== TG 15:0_18:2_18:2 ==

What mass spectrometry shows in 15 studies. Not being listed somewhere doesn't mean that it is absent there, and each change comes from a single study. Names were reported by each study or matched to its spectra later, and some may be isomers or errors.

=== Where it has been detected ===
- blood plasma (Homo sapiens): 2 studies
- liver (Mus musculus): 2 studies
- cerebral cortex (Mus musculus): 2 studies
- olfactory bulb (Mus musculus): 2 studies
- whole body (Haemonchus contortus): 1 study
- bone (Homo sapiens): 1 study
- A375 cells (Homo sapiens): 1 study
- blood (Homo sapiens): 1 study
- brown adipose tissue (Mus musculus): 1 study
- kidney (Mus musculus): 1 study
- small intestine (Mus musculus): 1 study
- white adipose tissue (Mus musculus): 1 study
- cerebellum (Mus musculus): 1 study
- hippocampus (Mus musculus): 1 study
- hypothalamus (Mus musculus): 1 study
- medulla (Mus musculus): 1 study
- midbrain (Mus musculus): 1 study
- pons (Mus musculus): 1 study
- thalamus (Mus musculus): 1 study
- basal ganglia (Mus musculus): 1 study
- retina (Mus musculus): 1 study
- blood serum (Mus musculus): 1 study
- adipose tissue (Mus musculus): 1 study
- blood plasma (Mus musculus): 1 study
- heart (Mus musculus): 1 study

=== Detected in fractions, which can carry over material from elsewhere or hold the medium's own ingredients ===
- heart, mitochondria (Mus musculus): 1 study

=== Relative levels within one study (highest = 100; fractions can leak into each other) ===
- Mus musculus: thalamus 100, pons 93, hypothalamus 84, medulla 80, down to hippocampus 14

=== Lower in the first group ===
- whole-body Gclc knockout vs wild type, both tamoxifen-treated, in serum of adult mice: 9.3× (n=4)